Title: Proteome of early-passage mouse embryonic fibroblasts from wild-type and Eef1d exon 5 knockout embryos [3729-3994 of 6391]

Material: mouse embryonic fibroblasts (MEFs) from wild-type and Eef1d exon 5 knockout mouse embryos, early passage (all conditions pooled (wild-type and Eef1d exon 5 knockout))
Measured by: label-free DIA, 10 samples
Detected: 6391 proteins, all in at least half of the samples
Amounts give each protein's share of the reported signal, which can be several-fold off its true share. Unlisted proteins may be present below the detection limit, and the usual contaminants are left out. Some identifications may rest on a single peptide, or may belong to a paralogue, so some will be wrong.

rank	gene_name	protein_name	share (ppm)	seen_in
3729	Tnip1	TNFAIP3-interacting protein 1	29	10/10
3730	Svep1	Sushi, von Willebrand factor type A, EGF and pentraxin domain-containing protein 1	29	10/10
3731	Dynlt1	Dynein light chain Tctex-type 1	29	10/10
3732	Map3k2	Mitogen-activated protein kinase kinase kinase 2	29	10/10
3733	Slc4a2	Anion exchange protein 2	29	10/10
3734	Adat3	Probable inactive tRNA-specific adenosine deaminase-like protein 3	29	10/10
3735	Sfn	14-3-3 protein sigma	28	10/10
3736	Antxr2	Anthrax toxin receptor 2	28	10/10
3737	Wdr48	WD repeat-containing protein 48	28	10/10
3738	Csf1	Macrophage colony-stimulating factor 1	28	10/10
3739	Sqle	Squalene monooxygenase	28	10/10
3740	Lrrc8a	Volume-regulated anion channel subunit LRRC8A	28	10/10
3741	Epn2	Epsin-2	28	10/10
3742	Col11a1	Collagen alpha-1(XI) chain	28	10/10
3743	Rabgef1	Rab5 GDP/GTP exchange factor	28	10/10
3744	Lgals9	Galectin-9	28	10/10
3745	Focad	Focadhesin	28	10/10
3746	Gk	Glycerol kinase	28	10/10
3747	Gnl3l	Guanine nucleotide-binding protein-like 3-like protein	28	10/10
3748	Ppp1r10	Serine/threonine-protein phosphatase 1 regulatory subunit 10	28	10/10
3749	Tor1aip2		28	10/10
3750	Nsd3	Histone-lysine N-methyltransferase NSD3	28	10/10
3751	Znfx1	NFX1-type zinc finger-containing protein 1	28	10/10
3752	Plxdc2	Plexin domain-containing protein 2	28	10/10
3753	Gtf3c4	General transcription factor 3C polypeptide 4	28	10/10
3754	Alkbh5	RNA demethylase ALKBH5	28	10/10
3755	Trappc1	Trafficking protein particle complex subunit 1	28	10/10
3756	Zfand6	AN1-type zinc finger protein 6	28	10/10
3757	Ift88	Intraflagellar transport protein 88 homolog	28	8/10
3758	Tmem230	Transmembrane protein 230	28	10/10
3759	Sulf2	Extracellular sulfatase Sulf-2	28	10/10
3760	Suds3	Sin3 histone deacetylase corepressor complex component SDS3	28	10/10
3761	Reep3	Receptor expression-enhancing protein 3	28	10/10
3762	Sar1a	Small COPII coat GTPase SAR1A	28	10/10
3763	Fnbp1l	Formin-binding protein 1-like	28	10/10
3764	Nubp2	Cytosolic Fe-S cluster assembly factor NUBP2	28	10/10
3765	Nbn	Nibrin	28	10/10
3766	Rif1	Telomere-associated protein RIF1	28	10/10
3767	Gnpat	Dihydroxyacetone phosphate acyltransferase	28	10/10
3768	Sfswap	Splicing factor, suppressor of white-apricot homolog	28	10/10
3769	Golga5	Golgin subfamily A member 5	28	10/10
3770	Phpt1	14 kDa phosphohistidine phosphatase	28	10/10
3771	Micall2	MICAL-like protein 2	28	10/10
3772	Tab1	TGF-beta-activated kinase 1 and MAP3K7-binding protein 1	28	10/10
3773	Tnrc6a	Trinucleotide repeat-containing gene 6A protein	28	10/10
3774	Racgap1	Rac GTPase-activating protein 1	28	10/10
3775	Col15a1	Collagen alpha-1(XV) chain	28	9/10
3776	Uqcc1	Ubiquinol-cytochrome c reductase complex assembly factor 1	28	10/10
3777	Pdrg1	p53 and DNA damage-regulated protein 1	28	10/10
3778	Kif16b	Kinesin-like protein KIF16B	28	10/10
3779	Uevld	Ubiquitin-conjugating enzyme E2 variant 3	28	10/10
3780	Ptp4a2	Protein tyrosine phosphatase type IVA 2	28	10/10
3781	Sufu	Suppressor of fused homolog	28	10/10
3782	Wdr92		28	10/10
3783	Pop4	Ribonuclease P protein subunit p29	28	10/10
3784	Ppp1r13l	RelA-associated inhibitor	28	10/10
3785	Crbn	Protein cereblon	28	10/10
3786	Wdr33	pre-mRNA 3' end processing protein WDR33	28	10/10
3787	Rab22a	Ras-related protein Rab-22A	28	10/10
3788	Aars2	Alanine--tRNA ligase, mitochondrial	28	10/10
3789	Nedd1	Protein NEDD1	28	10/10
3790	Gcdh	Glutaryl-CoA dehydrogenase, mitochondrial	28	10/10
3791	Elp5	Elongator complex protein 5	28	10/10
3792	Ube2g2	Ubiquitin-conjugating enzyme E2 G2	28	10/10
3793	Chmp3	Charged multivesicular body protein 3	28	10/10
3794	Nadk2	NAD kinase 2, mitochondrial	28	10/10
3795	Ccdc86	Coiled-coil domain-containing protein 86	28	10/10
3796	Dvl1	Segment polarity protein dishevelled homolog DVL-1	28	10/10
3797	Vps53	Vacuolar protein sorting-associated protein 53 homolog	28	10/10
3798	Sec61a2	Protein transport protein Sec61 subunit alpha isoform 2	28	10/10
3799	Cyp27a1	Sterol 26-hydroxylase, mitochondrial	28	7/10
3800	Smarcad1	SWI/SNF-related matrix-associated actin-dependent regulator of chromatin subfamily A containing DEAD/H box 1	27	10/10
3801	Slc44a1	Choline transporter-like protein 1	27	10/10
3802	Qsox1	Sulfhydryl oxidase 1	27	9/10
3803	Lbh	Protein LBH	27	9/10
3804	Pip5k1a	Phosphatidylinositol 4-phosphate 5-kinase type-1 alpha	27	10/10
3805	Fbln5	Fibulin-5	27	10/10
3806	Niban1	Protein Niban 1	27	10/10
3807	Rprd1a	Regulation of nuclear pre-mRNA domain-containing protein 1A	27	10/10
3808	Echdc2	Enoyl-CoA hydratase domain-containing protein 2, mitochondrial	27	10/10
3809	Gphn	Gephyrin	27	10/10
3810	Fuca1	Tissue alpha-L-fucosidase	27	10/10
3811	Ddx31	ATP-dependent DNA helicase DDX31	27	10/10
3812	Pdhx	Pyruvate dehydrogenase protein X component, mitochondrial	27	10/10
3813	Med12	Mediator of RNA polymerase II transcription subunit 12	27	10/10
3814	Asap1	Arf-GAP with SH3 domain, ANK repeat and PH domain-containing protein 1	27	10/10
3815	Lix1l	LIX1-like protein	27	10/10
3816	Kdm2a	Lysine-specific demethylase 2A	27	10/10
3817	Tbrg4	FAST kinase domain-containing protein 4	27	10/10
3818	Haus4	HAUS augmin-like complex subunit 4	27	10/10
3819	Fer	Tyrosine-protein kinase Fer	27	10/10
3820	Ttl	Tubulin--tyrosine ligase	27	10/10
3821	Lpcat1	Lysophosphatidylcholine acyltransferase 1	27	10/10
3822	Fermt1	Fermitin family homolog 1	27	10/10
3823	Tacc2	Transforming acidic coiled-coil-containing protein 2	27	10/10
3824	Runx2	Runt-related transcription factor 2	27	10/10
3825	Arhgap28	Rho GTPase-activating protein 28	27	10/10
3826	Wnt5a	Protein Wnt-5a	27	10/10
3827	Hmgcl	Hydroxymethylglutaryl-CoA lyase, mitochondrial	27	10/10
3828	Rida	2-iminobutanoate/2-iminopropanoate deaminase	27	10/10
3829	Acvr1	Activin receptor type-1	27	10/10
3830	Nipbl	Nipped-B-like protein	27	10/10
3831	Syf2	Pre-mRNA-splicing factor SYF2	27	10/10
3832	Abitram	Protein Abitram	27	10/10
3833	Rptor	Regulatory-associated protein of mTOR	27	10/10
3834	Sap130	Histone deacetylase complex subunit SAP130	27	10/10
3835	Itprip	Inositol 1,4,5-trisphosphate receptor-interacting protein	27	10/10
3836	Epdr1	Mammalian ependymin-related protein 1	27	10/10
3837	Rab31	Ras-related protein Rab-31	27	10/10
3838	Arhgef17	Rho guanine nucleotide exchange factor 17	27	10/10
3839	Mt-Cyb	Cytochrome b	27	10/10
3840	Dnajc11	DnaJ homolog subfamily C member 11	27	10/10
3841	Pex14	Peroxisomal membrane protein PEX14	27	10/10
3842	Mphosph8	M-phase phosphoprotein 8	27	10/10
3843	Mtarc2	Mitochondrial amidoxime reducing component 2	27	10/10
3844	Alg3	Dol-P-Man:Man(5)GlcNAc(2)-PP-Dol alpha-1,3-mannosyltransferase	27	10/10
3845	Dnph1	5-hydroxymethyl-dUMP N-hydrolase	27	10/10
3846	Pear1	Platelet endothelial aggregation receptor 1	27	10/10
3847	Znf638	Zinc finger protein 638	27	10/10
3848	Micu1	Calcium uptake protein 1, mitochondrial	27	10/10
3849	Pip4p1	Type 1 phosphatidylinositol 4,5-bisphosphate 4-phosphatase	27	10/10
3850	Ech1	Delta(3,5)-Delta(2,4)-dienoyl-CoA isomerase, mitochondrial	27	10/10
3851	Chuk	Inhibitor of nuclear factor kappa-B kinase subunit alpha	27	10/10
3852	Uck1	Uridine-cytidine kinase 1	27	10/10
3853	Cyld	Ubiquitin carboxyl-terminal hydrolase CYLD	27	10/10
3854	Tor3a	Torsin-3A	27	10/10
3855	Mrps11	Small ribosomal subunit protein uS11m	27	10/10
3856	Prim1	DNA primase small subunit	27	10/10
3857	Smad3	Mothers against decapentaplegic homolog 3	27	10/10
3858	Knop1	Lysine-rich nucleolar protein 1	27	10/10
3859	Araf	Serine/threonine-protein kinase A-Raf	27	10/10
3860	Bmp1	Bone morphogenetic protein 1	27	10/10
3861	Uros	Uroporphyrinogen-III synthase	27	10/10
3862	Snx16	Sorting nexin-16	27	10/10
3863	Pi4k2a	Phosphatidylinositol 4-kinase type 2-alpha	27	10/10
3864	Lyn	Tyrosine-protein kinase Lyn	27	10/10
3865	Ccdc80	Coiled-coil domain-containing protein 80	27	10/10
3866	Foxj3	Forkhead box protein J3	27	9/10
3867	Tomm20	Mitochondrial import receptor subunit TOM20 homolog	27	10/10
3868	Cemip2	Cell surface hyaluronidase	27	10/10
3869	Gan	Gigaxonin	27	10/10
3870	Setd1a	Histone-lysine N-methyltransferase SETD1A	27	10/10
3871	Hirip3	HIRA-interacting protein 3	27	10/10
3872	Fkbp15	FK506-binding protein 15	27	10/10
3873	Heatr6	HEAT repeat-containing protein 6	26	10/10
3874	Rprd2	Regulation of nuclear pre-mRNA domain-containing protein 2	26	10/10
3875	Cenpa	Histone H3-like centromeric protein A	26	9/10
3876	Map2k2	Dual specificity mitogen-activated protein kinase kinase 2	26	10/10
3877	Cmss1	Protein CMSS1	26	10/10
3878	Qsox2	Sulfhydryl oxidase 2	26	10/10
3879	Bace1	Beta-secretase 1	26	8/10
3880	Rrad	GTP-binding protein RAD	26	10/10
3881	Tysnd1	Peroxisomal leader peptide-processing protease	26	10/10
3882	Casp7	Caspase-7	26	10/10
3883	Tmf1	TATA element modulatory factor	26	10/10
3884	Lmbrd1	Lysosomal cobalamin transport escort protein LMBD1	26	10/10
3885	Ciao2a	Cytosolic iron-sulfur assembly component 2A	26	10/10
3886	Tinagl1	Tubulointerstitial nephritis antigen-like	26	10/10
3887	Zbed3	Zinc finger BED domain-containing protein 3	26	10/10
3888	Dync2h1	Cytoplasmic dynein 2 heavy chain 1	26	10/10
3889	Gstt3	Glutathione S-transferase theta-3	26	10/10
3890	Uimc1	BRCA1-A complex subunit RAP80	26	10/10
3891	Diaph2	Protein diaphanous homolog 2	26	10/10
3892	Sh3bp4	SH3 domain-binding protein 4	26	10/10
3893	Vps52	Vacuolar protein sorting-associated protein 52 homolog	26	10/10
3894	Kifap3	Kinesin-associated protein 3	26	10/10
3895	Lsm14a	Protein LSM14 homolog A	26	10/10
3896	Ptrh2	Peptidyl-tRNA hydrolase 2, mitochondrial	26	10/10
3897	Mecr	Enoyl-[acyl-carrier-protein] reductase, mitochondrial	26	10/10
3898	Mrpl48	Large ribosomal subunit protein mL48	26	10/10
3899	Pip4k2b	Phosphatidylinositol 5-phosphate 4-kinase type-2 beta	26	10/10
3900	Upf2	Regulator of nonsense transcripts 2	26	10/10
3901	Cstf3	Cleavage stimulation factor subunit 3	26	10/10
3902	Fxn	Frataxin, mitochondrial	26	10/10
3903	Pmvk	Phosphomevalonate kinase	26	10/10
3904	Zc3h14	Zinc finger CCCH domain-containing protein 14	26	10/10
3905	Ssbp3	Single-stranded DNA-binding protein 3	26	10/10
3906	Timp1	Metalloproteinase inhibitor 1	26	10/10
3907	Tubgcp2	Gamma-tubulin complex component 2	26	10/10
3908	Wiz	Protein Wiz	26	10/10
3909	Nt5c3a	Cytosolic 5'-nucleotidase 3A	26	10/10
3910	Tiprl	TIP41-like protein	26	10/10
3911	Timm8a1	Mitochondrial import inner membrane translocase subunit Tim8 A	26	10/10
3912	Tspan9	Tetraspanin-9	26	10/10
3913	Ift22	Intraflagellar transport protein 22 homolog	26	10/10
3914	Trip4	Activating signal cointegrator 1	26	10/10
3915	Smarcd3	SWI/SNF-related matrix-associated actin-dependent regulator of chromatin subfamily D member 3	26	10/10
3916	Cdan1	Codanin-1	26	10/10
3917	Bud23	18S rRNA (guanine-N(7))-methyltransferase	26	10/10
3918	Slc39a6	Zinc transporter ZIP6	26	10/10
3919	Ddx49	Probable ATP-dependent RNA helicase DDX49	26	10/10
3920	Cercam	Inactive glycosyltransferase 25 family member 3	26	10/10
3921	Crip2	Cysteine-rich protein 2	26	10/10
3922	Mcrip2	MAPK regulated corepressor interacting protein 2	26	10/10
3923	Sorbs3	Vinexin	26	10/10
3924	Kif20b	Kinesin-like protein KIF20B	26	10/10
3925	Ergic3	Endoplasmic reticulum-Golgi intermediate compartment protein 3	26	10/10
3926	Lrrc57	Leucine-rich repeat-containing protein 57	26	10/10
3927	Ifi204	Interferon-activable protein 204	26	10/10
3928	Mef2d	Myocyte-specific enhancer factor 2D	26	10/10
3929	Brd3	Bromodomain-containing protein 3	26	10/10
3930	Gskip	GSK3B-interacting protein	26	10/10
3931	Scfd2	Sec1 family domain-containing protein 2	26	10/10
3932	Ppp2r5e	Serine/threonine-protein phosphatase 2A 56 kDa regulatory subunit epsilon isoform	26	10/10
3933	Rnf214	RING finger protein 214	25	10/10
3934	Magee1	Melanoma-associated antigen E1	25	10/10
3935	Serpine2	Glia-derived nexin	25	10/10
3936	Tsc2	Tuberin	25	10/10
3937	Pawr	PRKC apoptosis WT1 regulator protein	25	10/10
3938	Ilvbl	2-hydroxyacyl-CoA lyase 2	25	10/10
3939	Ndn	Necdin	25	10/10
3940	Lrrc41	Leucine-rich repeat-containing protein 41	25	10/10
3941	Psmd10	26S proteasome non-ATPase regulatory subunit 10	25	10/10
3942	Fdx2	Ferredoxin-2, mitochondrial	25	10/10
3943	Yipf3	Protein YIPF3	25	10/10
3944	Aldh1l1	Cytosolic 10-formyltetrahydrofolate dehydrogenase	25	9/10
3945	Rnaseh2c	Ribonuclease H2 subunit C	25	10/10
3946	Sash1	SAM and SH3 domain-containing protein 1	25	10/10
3947	Cenpe	Centromere-associated protein E	25	10/10
3948	Timp2	Metalloproteinase inhibitor 2	25	10/10
3949	Smap1	Stromal membrane-associated protein 1	25	10/10
3950	Ergic2	Endoplasmic reticulum-Golgi intermediate compartment protein 2	25	10/10
3951	Myo6	Unconventional myosin-VI	25	10/10
3952	Zwilch	Protein zwilch homolog	25	10/10
3953	Mrps14	Small ribosomal subunit protein uS14m	25	10/10
3954	Cdkn1b	Cyclin-dependent kinase inhibitor 1B	25	10/10
3955	Pten	Phosphatidylinositol 3,4,5-trisphosphate 3-phosphatase and dual-specificity protein phosphatase PTEN	25	10/10
3956	Fth1	Ferritin heavy chain	25	10/10
3957	Setd5	Histone-lysine N-methyltransferase SETD5	25	10/10
3958	Mtrr	Methionine synthase reductase	25	10/10
3959	Diexf		25	10/10
3960	Cnot4	CCR4-NOT transcription complex subunit 4	25	10/10
3961	Bckdha	2-oxoisovalerate dehydrogenase subunit alpha, mitochondrial	25	10/10
3962	Trmt61a	tRNA (adenine(58)-N(1))-methyltransferase catalytic subunit TRMT61A	25	10/10
3963	Kdm5c	Lysine-specific demethylase 5C	25	10/10
3964	Wasl	Actin nucleation-promoting factor WASL	25	10/10
3965	Ndufb10	NADH dehydrogenase [ubiquinone] 1 beta subcomplex subunit 10	25	10/10
3966	Ptpn9	Tyrosine-protein phosphatase non-receptor type 9	25	10/10
3967	Zdhhc5	Palmitoyltransferase ZDHHC5	25	10/10
3968	Efemp1	EGF-containing fibulin-like extracellular matrix protein 1	25	10/10
3969	Crlf3	Cytokine receptor-like factor 3	25	10/10
3970	Ankle2	Ankyrin repeat and LEM domain-containing protein 2	25	10/10
3971	Ckap2	Cytoskeleton-associated protein 2	25	10/10
3972	Mccc2	Methylcrotonoyl-CoA carboxylase beta chain, mitochondrial	25	10/10
3973	Qrich1	Transcriptional regulator QRICH1	25	10/10
3974	Cd82	CD82 antigen	25	10/10
3975	Gucy2c	Guanylyl cyclase C	25	10/10
3976	Trappc13	Trafficking protein particle complex subunit 13	25	10/10
3977	Riok2	Serine/threonine-protein kinase RIO2	25	10/10
3978	Sdhc	Succinate dehydrogenase cytochrome b560 subunit, mitochondrial	25	10/10
3979	Rpe	Ribulose-phosphate 3-epimerase	25	10/10
3980	Hax1	HCLS1-associated protein X-1	25	10/10
3981	Rbbp9	Serine hydrolase RBBP9	25	10/10
3982	Parl	Presenilin-associated rhomboid-like protein, mitochondrial	25	10/10
3983	Sos1	Son of sevenless homolog 1	25	10/10
3984	Mepce	7SK snRNA methylphosphate capping enzyme	25	10/10
3985	Med30	Mediator of RNA polymerase II transcription subunit 30	25	10/10
3986	Usp3	Ubiquitin carboxyl-terminal hydrolase 3	25	10/10
3987	Ptpra	Receptor-type tyrosine-protein phosphatase alpha	25	10/10
3988	Prcp	Lysosomal Pro-X carboxypeptidase	25	9/10
3989	Nsun4		25	10/10
3990	Pdpr	Pyruvate dehydrogenase phosphatase regulatory subunit, mitochondrial	25	10/10
3991	Fam50a	Protein FAM50A	25	10/10
3992	Scrn1	Secernin-1	25	10/10
3993	Otud7b	OTU domain-containing protein 7B	25	10/10
3994	L3hypdh	Trans-L-3-hydroxyproline dehydratase	25	10/10